## Tdh, L-threonine 3-dehydrogenase, mitochondrial in Drosophila melanogaster

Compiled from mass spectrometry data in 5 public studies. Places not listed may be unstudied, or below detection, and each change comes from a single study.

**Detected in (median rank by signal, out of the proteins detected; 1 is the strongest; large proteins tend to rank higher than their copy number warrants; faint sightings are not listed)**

  head: #2600 of 5300 (3 studies, 1300 to 2700)
  prepupa: #3800 of 6900 (1 study)

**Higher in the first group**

  heterozygous dilp1 mutation vs mtDNA mutator alone — whole third instar Drosophila melanogaster larvae — 1.8x (n=4)